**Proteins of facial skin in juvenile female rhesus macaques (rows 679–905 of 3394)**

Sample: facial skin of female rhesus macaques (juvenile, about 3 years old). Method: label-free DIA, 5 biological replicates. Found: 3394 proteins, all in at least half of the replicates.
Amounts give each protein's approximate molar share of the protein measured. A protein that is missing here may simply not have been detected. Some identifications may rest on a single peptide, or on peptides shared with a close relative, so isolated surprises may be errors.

| id | accession | name | amount (ppm) | detected in |
| --- | --- | --- | --- | --- |
| NIT2 | A0A1D5QLX2 | Omega-amidase NIT2 | 53 | 5/5 |
| A0A1D5RBE4 | A0A1D5RBE4 |  | 53 | 5/5 |
| MYO1C | H9Z082 | Unconventional myosin-Ic | 53 | 5/5 |
| EGK_08321 | G7NGJ1 | Vitronectin | 53 | 5/5 |
| LOC694628 | A0A1D5RJ95 | Annexin | 53 | 5/5 |
| RAB5C | A0A1D5QW07 | small monomeric GTPase | 53 | 5/5 |
| AK3 | F7H3S6 | Adenylate kinase 3 | 53 | 5/5 |
| A0A1D5QCJ6 | A0A1D5QCJ6 |  | 53 | 5/5 |
| F7H6Z9 | F7H6Z9 |  | 53 | 5/5 |
| TNC | F7ECN9 | Tenascin | 53 | 5/5 |
| F7F1P8 | F7F1P8 |  | 52 | 5/5 |
| ARPC5 | H9ETU5 | Actin-related protein 2/3 complex subunit 5 | 52 | 5/5 |
| SFPQ | F6SSM0 | Splicing factor proline and glutamine rich | 52 | 5/5 |
| HMGCS1 | H9ETD6 | Hydroxymethylglutaryl-CoA synthase | 52 | 5/5 |
| UBE2L3 | A0A1D5QQB8 | E2 ubiquitin-conjugating enzyme | 52 | 5/5 |
| BCAP31 | F7ESN9 | B-cell receptor-associated protein | 52 | 5/5 |
| HNRNPF | F6UEF5 | Heterogeneous nuclear ribonucleoprotein F | 52 | 5/5 |
| NDUFB4 | F7GV51 | NADH dehydrogenase [ubiquinone] 1 beta subcomplex subunit 4 | 52 | 5/5 |
| VDAC3 | H9EMH4 | Non-selective voltage-gated ion channel VDAC3 | 52 | 5/5 |
| ANXA7 | F6SLV6 | Annexin | 51 | 5/5 |
| COL18A1 | I0FVB6 | Collagen alpha-1(XVIII) chain isoform 2 | 51 | 5/5 |
| CRABP2 | F7AFL8 | Cellular retinoic acid-binding protein 2 | 51 | 5/5 |
| COCH | F6XMZ4 | Cochlin | 51 | 5/5 |
| RPS11 | F6T7U9 | Small ribosomal subunit protein uS17 | 51 | 5/5 |
| RPL30 | F7GQT7 | Large ribosomal subunit protein eL30 | 51 | 5/5 |
| A0A1D5QWZ2 | A0A1D5QWZ2 |  | 51 | 5/5 |
| NDUFV2 | F7HLZ3 | NADH dehydrogenase [ubiquinone] flavoprotein 2, mitochondrial | 51 | 5/5 |
| DLAT | F6ZQ28 | Dihydrolipoamide acetyltransferase component of pyruvate dehydrogenase complex | 51 | 5/5 |
| C20H16orf96 | F7ADG9 | Chromosome 20 C16orf96 homolog | 51 | 5/5 |
| VCAN | F7C5T5 | Versican core protein | 51 | 5/5 |
| NONO | G7NRV6 | Non-POU domain-containing octamer-binding protein | 51 | 5/5 |
| APOD | F7FST1 | Apolipoprotein D | 51 | 5/5 |
| PHGDH | F7DRL6 | D-3-phosphoglycerate dehydrogenase | 50 | 5/5 |
| NUTF2 | H9EQR2 | Nuclear transport factor 2 | 50 | 5/5 |
| PPP2R1A | F6RRV0 | Protein phosphatase 2 scaffold subunit Aalpha | 50 | 5/5 |
| PGLS | H9FSJ0 | 6-phosphogluconolactonase | 50 | 5/5 |
| SRSF4 | A0A1D5RAN2 | Serine and arginine rich splicing factor 4 | 50 | 5/5 |
| COL6A6 | A0A1D5RDG7 | Collagen type VI alpha 6 chain | 49 | 5/5 |
| ECI1 | F6QGV0 | Enoyl-CoA delta isomerase 1, mitochondrial | 49 | 5/5 |
| EVPL | F7GGR8 | Envoplakin | 49 | 5/5 |
| A0A1D5RDS4 | A0A1D5RDS4 |  | 49 | 5/5 |
| A0A1D5QVU6 | A0A1D5QVU6 |  | 49 | 4/5 |
| HNRNPA1 | F7HRD5 | Heteroous nuclear ribonucleoprotein A1 | 49 | 5/5 |
| EGK_17166 | G7MU17 | Clathrin light chain | 49 | 5/5 |
| F7GNS6 | F7GNS6 |  | 49 | 5/5 |
| PRKCSH | F7C6C6 | Glucosidase 2 subunit beta | 49 | 5/5 |
| PODN | F6SJS8 | Podocan | 49 | 5/5 |
| H9H2M7 | H9H2M7 |  | 49 | 5/5 |
| EGK_00380 | G7MHN3 | Myomesin-3 | 48 | 5/5 |
| RAB2A | H9EMC7 | small monomeric GTPase | 48 | 5/5 |
| EGK_08570 | F7A4A6 | Dynein light chain | 48 | 5/5 |
| RPN1 | F7HFE5 | Dolichyl-diphosphooligosaccharide--protein glycosyltransferase subunit 1 | 48 | 5/5 |
| FKBP1A | F6XMD4 | peptidylprolyl isomerase | 48 | 5/5 |
| EGK_08987 | G7NGQ4 | Integrin beta | 48 | 5/5 |
| ANP32A | G7MY28 | Acidic leucine-rich nuclear phosphoprotein 32 family member | 48 | 5/5 |
| RPLP2 | F7BM66 | Large ribosomal subunit protein P2 | 48 | 5/5 |
| PLS1 | F7EA87 | Plastin 1 | 48 | 5/5 |
| ELAVL1 | F7HS28 | ELAV-like protein | 48 | 5/5 |
| LASP1 | F7CPT5 | LIM and SH3 domain protein 1 | 48 | 5/5 |
| GGCT | F7E821 | Gamma-glutamylcyclotransferase | 48 | 5/5 |
| EGK_19091 | G7MZP3 | Carbonic anhydrase | 48 | 5/5 |
| LOC714001 | F6TWY4 | Histone H2B | 48 | 5/5 |
| CERS4 | F6V9L6 | Ceramide synthase 4 | 48 | 5/5 |
| A0A0H4LDP9 | A0A0H4LDP9 | Immunglobulin light chain variable region | 47 | 5/5 |
| A0A1D5QJ12 | A0A1D5QJ12 |  | 47 | 5/5 |
| TP53RK | G7N4L7 | non-specific serine/threonine protein kinase | 47 | 5/5 |
| F7G580 | F7G580 |  | 47 | 5/5 |
| EGK_08760 | G7NIT9 | Amine oxidase | 47 | 5/5 |
| KHSRP | H9FCF0 | Far upstream element-binding protein 2 | 47 | 5/5 |
| EGK_14307 | G7MN87 | Protein disulfide-isomerase | 47 | 5/5 |
| MYH14 | F7BS31 | Myosin heavy chain 14 | 47 | 5/5 |
| EIF3K | A0A1D5QYW8 | Eukaryotic translation initiation factor 3 subunit K | 46 | 5/5 |
| PSME1 | F7FF62 | Proteasome activator complex subunit 1 | 46 | 5/5 |
| YBX3 | F7AAR3 | Y-box binding protein 3 | 46 | 5/5 |
| TMPO | F7HAV4 | Thymopoietin | 46 | 5/5 |
| DYNC1H1 | F6VUB3 | Cytoplasmic dynein 1 heavy chain 1 | 46 | 5/5 |
| SERPINF1 | F6ZGR2 | Serpin family F member 1 | 46 | 5/5 |
| POF1B | F7GSR5 | POF1B actin binding protein | 46 | 5/5 |
| CYB5A | A0A1D5Q2B7 | Cytochrome b5 | 46 | 5/5 |
| CNN1 | G7NL83 | Calponin | 46 | 5/5 |
| SERBP1 | A0A1D5QEH0 | SERPINE1 mRNA binding protein 1 | 46 | 5/5 |
| CSRP3 | F6T7Q2 | Cysteine and glycine rich protein 3 | 46 | 5/5 |
| TXNDC17 | A0A1D5RCZ3 | Thioredoxin domain-containing protein 17 | 46 | 5/5 |
| CAPN2 | A0A1D5QV13 | Calpain-2 catalytic subunit | 46 | 5/5 |
| EGK_01003 | G7MI51 | Glycogen debranching enzyme | 46 | 5/5 |
| EGK_03786 | G7N7B2 | Proliferation-associated protein 2G4 | 46 | 5/5 |
| SLC25A10 | F7H0R4 | Mitochondrial dicarboxylate carrier | 46 | 5/5 |
| A0A1D5R0K1 | A0A1D5R0K1 |  | 46 | 5/5 |
| NPEPPS | A0A1D5Q837 | Aminopeptidase | 46 | 5/5 |
| AEBP1 | A0A1D5QB12 | Adipocyte enhancer-binding protein 1 | 46 | 5/5 |
| ARPC2 | A0A1D5RJ31 | Arp2/3 complex 34 kDa subunit | 45 | 5/5 |
| A0A1D5Q3R9 | A0A1D5Q3R9 |  | 45 | 5/5 |
| ARL6IP5 | F7FCU0 | PRA1 family protein | 45 | 5/5 |
| TXNDC5 | F7E4H1 | Thioredoxin domain-containing protein 5 | 45 | 5/5 |
| EGK_21185 | G8F1B8 | NAD(P) transhydrogenase, mitochondrial | 45 | 5/5 |
| A0A1D5QSQ7 | A0A1D5QSQ7 |  | 45 | 5/5 |
| NDUFV1 | G7NBW8 | NADH dehydrogenase [ubiquinone] flavoprotein 1, mitochondrial | 45 | 5/5 |
| FAR2 | F7AH86 | Fatty acyl-CoA reductase | 45 | 5/5 |
| EGK_19765 | G7N293 | small monomeric GTPase | 45 | 5/5 |
| KHDRBS1 | H9EMX6 | KH domain-containing, RNA-binding, signal transduction-associated protein 1 | 45 | 5/5 |
| HNRNPL | F7AN89 | Heteroous nuclear ribonucleoprotein L | 45 | 5/5 |
| A0A1D5RC72 | A0A1D5RC72 |  | 45 | 5/5 |
| TLN2 | A0A1D5Q1S1 | Talin 2 | 45 | 5/5 |
| EIF5A | A0A1D5Q0G5 | Eukaryotic translation initiation factor 5A | 44 | 5/5 |
| TIMM13 | F6R7Z6 | Mitochondrial import inner membrane translocase subunit | 44 | 5/5 |
| HBQ1 | A0A140TAV0 | Hemoglobin subunit theta 1 | 44 | 5/5 |
| A0A1D5QKS6 | A0A1D5QKS6 |  | 44 | 5/5 |
| MBP | A0A1D5QD23 | Myelin basic protein | 44 | 5/5 |
| CHMP2A | F7HNZ9 | Charged multivesicular body protein 2A | 44 | 5/5 |
| F7H4T4 | F7H4T4 |  | 44 | 5/5 |
| A5HBA4 | A5HBA4 | Tryptase | 44 | 5/5 |
| A0A1D5QLQ2 | A0A1D5QLQ2 |  | 43 | 5/5 |
| MACROD1 | H9F507 | MACRO domain-containing protein 1 | 43 | 5/5 |
| A0A1D5QDB6 | A0A1D5QDB6 |  | 43 | 5/5 |
| OGDH | G7MLD3 | 2-oxoglutarate dehydrogenase complex component E1 | 43 | 5/5 |
| PSMB7 | F7E9M5 | Proteasome subunit beta | 43 | 5/5 |
| EXOC3L2 | F6WYR2 | Exocyst complex component 3 like 2 | 43 | 4/5 |
| FKBP2 | A0A1D5QSN2 | peptidylprolyl isomerase | 43 | 5/5 |
| HP1BP3 | F7FSW1 | Heterochromatin protein 1-binding protein 3 | 43 | 5/5 |
| CASC4 | H9FPH5 | Protein GOLM2 | 43 | 5/5 |
| OAT | F7BGE6 | Ornithine aminotransferase | 43 | 5/5 |
| SUB1 | F7AF44 | Activated RNA polymerase II transcriptional coactivator p15 | 43 | 5/5 |
| GSDMA | G7NI81 | Gasdermin A | 43 | 5/5 |
| OXCT1 | A0A1D5QBH8 | Succinyl-CoA:3-ketoacid-coenzyme A transferase | 43 | 5/5 |
| ATP8 | A0A088CE98 | ATP synthase complex subunit 8 | 43 | 5/5 |
| SNRPD2 | G7NMY8 | Small nuclear ribonucleoprotein Sm D2 | 43 | 5/5 |
| EGK_06100 | G7NCS8 | Scaffold-attachment factor A2 | 42 | 5/5 |
| CYC1 | F7DMP6 | Cytochrome c1, heme protein, mitochondrial | 42 | 5/5 |
| CHMP4B | H9FPW6 | Charged multivesicular body protein 4B | 42 | 5/5 |
| F1D884 | F1D884 | Anti-quaternary epitope monoclonal antibody heavy chain | 42 | 3/5 |
| F7D0N2 | F7D0N2 |  | 42 | 5/5 |
| A0A1D5Q4S6 | A0A1D5Q4S6 |  | 42 | 5/5 |
| ITGB1 | F7EUS3 | Integrin beta | 42 | 5/5 |
| A0A1D5Q2Z9 | A0A1D5Q2Z9 |  | 42 | 5/5 |
| FHL3 | A0A1D5QLX7 | Four and a half LIM domains protein 3 | 42 | 5/5 |
| F6STY8 | F6STY8 |  | 42 | 5/5 |
| EGK_09938 | G7NLX0 | Endophilin-A2 | 41 | 5/5 |
| F7HHF9 | F7HHF9 | 26S proteasome regulatory subunit 4 | 41 | 5/5 |
| A0A1D5QN23 | A0A1D5QN23 | Low molecular weight phosphotyrosine protein phosphatase | 41 | 5/5 |
| CTNNB1 | F7GNE4 | Catenin beta-1 | 41 | 5/5 |
| LMCD1 | G7MKT4 | LIM and cysteine-rich domains protein 1 | 41 | 5/5 |
| F7HAK4 | F7HAK4 |  | 41 | 5/5 |
| APMAP | G7N355 | Adipocyte plasma membrane-associated protein | 41 | 5/5 |
| DCTN2 | F6UW67 | Dynactin subunit 2 | 41 | 5/5 |
| DHRS1 | F6TF03 | Dehydrogenase/reductase SDR family member 1 | 41 | 5/5 |
| SNCA | A0A1D5RI91 | Alpha-synuclein | 41 | 3/5 |
| EGK_04077 | G7N804 | Histidine ammonia-lyase | 41 | 5/5 |
| OLFML3 | F7FB04 | Homeodomain interacting protein kinase 1 | 41 | 5/5 |
| A0A1D5QGW3 | A0A1D5QGW3 |  | 41 | 5/5 |
| A0A1D5QBI7 | A0A1D5QBI7 |  | 40 | 5/5 |
| GSTK1 | H9FU45 | Glutathione S-transferase kappa | 40 | 5/5 |
| A0A1D5R3X8 | A0A1D5R3X8 |  | 40 | 5/5 |
| NSDHL | G7NS05 | Sterol-4-alpha-carboxylate 3-dehydrogenase, decarboxylating | 40 | 5/5 |
| F6SI36 | F6SI36 |  | 40 | 4/5 |
| APOA1BP | H9EWP4 | NAD(P)H-hydrate epimerase | 40 | 5/5 |
| PYGB | F6RV78 | Alpha-1,4 glucan phosphorylase | 40 | 5/5 |
| ERLIN2 | F6R5W0 | Erlin | 40 | 5/5 |
| I2CYD2 | I2CYD2 |  | 40 | 5/5 |
| SEC23B | G7N322 | Protein transport protein SEC23 | 40 | 4/5 |
| CTTN | H9FR13 | Src substrate cortactin | 40 | 5/5 |
| EEF1A2 | F6YH72 | Elongation factor 1-alpha | 40 | 3/5 |
| LRP1 | H9EMK7 | Prolow-density lipoprotein receptor-related protein 1 | 39 | 5/5 |
| DNM2 | F6XAX9 | Dynamin-2 | 39 | 5/5 |
| A0A1D5QGY4 | A0A1D5QGY4 |  | 39 | 5/5 |
| TMX4 | F7HDA1 | Thioredoxin related transmembrane protein 4 | 39 | 5/5 |
| F6Q6L1 | F6Q6L1 |  | 39 | 5/5 |
| EFEMP1 | G7NA36 | EGF-containing fibulin-like extracellular matrix protein 1 | 39 | 5/5 |
| DYNLRB1 | F7B1L6 | Dynein light chain roadblock | 39 | 5/5 |
| ADD1 | A0A1D5R5T2 | Alpha-adducin | 39 | 5/5 |
| EGK_11536 | G7ML03 | ADP-ribosylation factor | 39 | 5/5 |
| PDLIM3 | A0A1D5RF04 | PDZ and LIM domain protein 3 | 38 | 5/5 |
| A0A1D5RIA2 | A0A1D5RIA2 |  | 38 | 5/5 |
| EGK_14010 | G7MM23 | 26S proteasome regulatory subunit 7 | 38 | 5/5 |
| VPS35 | A0A1D5QC07 | Vacuolar protein sorting-associated protein 35 | 38 | 5/5 |
| ALDH3B1 | A0A1D5QTX0 | Aldehyde dehydrogenase | 38 | 5/5 |
| CARS1 | F7B1J1 | Cysteine--tRNA ligase, cytoplasmic | 38 | 5/5 |
| RUVBL2 | F6ZUY6 | RuvB-like helicase | 38 | 5/5 |
| A0A1D5QS47 | A0A1D5QS47 |  | 38 | 5/5 |
| RTN2 | F7HC61 | Reticulon | 38 | 5/5 |
| A0A1D5Q138 | A0A1D5Q138 |  | 38 | 5/5 |
| DDB1 | G7ND21 | DNA damage-binding protein 1 | 38 | 5/5 |
| CCT7 | A0A1D5RDC8 | T-complex protein 1 subunit eta | 38 | 5/5 |
| NDUFA13 | H9FH43 | NADH dehydrogenase [ubiquinone] 1 alpha subcomplex subunit 13 | 38 | 5/5 |
| A0A1D5QLC1 | A0A1D5QLC1 |  | 38 | 5/5 |
| EDF1 | F7DDM7 | Endothelial differentiation-related factor 1 | 38 | 5/5 |
| EGK_10690 | G7NM76 | Ly6/PLAUR domain-containing protein 3 | 38 | 5/5 |
| PPA1 | H9EP38 | Inorganic pyrophosphatase | 38 | 5/5 |
| A0A1D5Q9M8 | A0A1D5Q9M8 |  | 38 | 5/5 |
| APRT | F6Q336 | Adenine phosphoribosyltransferase | 38 | 5/5 |
| F6SSZ5 | F6SSZ5 |  | 38 | 5/5 |
| PDCD6IP | H9Z3W8 | Programmed cell death 6-interacting protein | 38 | 5/5 |
| GPX1 | F7GVP7 | Glutathione peroxidase | 37 | 5/5 |
| EGK_07498 | G7NEX7 | Endoplasmic reticulum resident protein 44 | 37 | 5/5 |
| HNRNPH3 | F6Y030 | Heterogeneous nuclear ribonucleoprotein H3 isoform a | 37 | 5/5 |
| KRT25 | F7BBR0 | Keratin, type I cytoskeletal 25 | 37 | 5/5 |
| SUCLA2 | H9EWH0 | Succinate--CoA ligase [ADP-forming] subunit beta, mitochondrial | 37 | 5/5 |
| RPS23 | A0A1D5QU28 | Small ribosomal subunit protein uS12 | 37 | 5/5 |
| TNS1 | A0A1D5Q4E4 | Tensin-1 | 37 | 5/5 |
| PTGR2 | A0A1D5QJB2 | Prostaglandin reductase 2 | 37 | 5/5 |
| BCAT2 | F6ZG30 | Branched-chain-amino-acid aminotransferase | 37 | 5/5 |
| A0A1D5Q6M3 | A0A1D5Q6M3 |  | 37 | 5/5 |
| F7GF13 | F7GF13 |  | 37 | 5/5 |
| A0A1D5QJU7 | A0A1D5QJU7 |  | 37 | 5/5 |
| A0A1D5QFW7 | A0A1D5QFW7 |  | 37 | 5/5 |
| ITIH2 | F7A9T8 | Inter-alpha-trypsin inhibitor heavy chain 2 | 37 | 5/5 |
| PCOLCE | A0A1D5QS54 | Procollagen C-endopeptidase enhancer 1 | 36 | 5/5 |
| A0A1D5QLD8 | A0A1D5QLD8 |  | 36 | 5/5 |
| F7HQL2 | F7HQL2 |  | 36 | 5/5 |
| A0A1D5Q3Z5 | A0A1D5Q3Z5 |  | 36 | 5/5 |
| F7HI62 | F7HI62 | Microtubule-associated proteins 1A/1B light chain 3B | 36 | 4/5 |
| A0A0H4LVA9 | A0A0H4LVA9 | Immunglobulin light chain variable region | 36 | 4/5 |
| GSTM3 | F7H5D7 | Glutathione S-transferase | 36 | 5/5 |
| ACTR2 | F6VEE0 | Actin-related protein 2 | 36 | 5/5 |
| A0A1D5QST3 | A0A1D5QST3 |  | 36 | 5/5 |
| NUDT3 | F6TQP3 | Small ribosomal subunit protein eS10 | 36 | 5/5 |
| NDUFA10 | A0A1D5QYX5 | NADH dehydrogenase [ubiquinone] 1 alpha subcomplex subunit 10, mitochondrial | 36 | 5/5 |
| EGK_14797 | G7MRR3 | Man1/Src1-like C-terminal domain-containing protein | 36 | 5/5 |
| GM2A | A0A1D5RJB7 | Ganglioside GM2 activator | 36 | 5/5 |
| A0A1D5REQ5 | A0A1D5REQ5 |  | 35 | 5/5 |
| HMBS | A0A1D5RA18 | Porphobilinogen deaminase | 35 | 5/5 |
| RPS16 | F6T928 | Small ribosomal subunit protein uS9 | 35 | 5/5 |
| A0A1D5QP73 | A0A1D5QP73 |  | 35 | 5/5 |
| DHX9 | F6W5Y4 | ATP-dependent RNA helicase A | 35 | 5/5 |
| F13A1 | F7D3L5 | Coagulation factor XIII A chain | 35 | 5/5 |
| A0A1D5Q4F9 | A0A1D5Q4F9 |  | 35 | 5/5 |
| F6QVS5 | F6QVS5 |  | 35 | 4/5 |
| ALDH1A1 | F6YY71 | aldehyde dehydrogenase (NAD(+)) | 35 | 5/5 |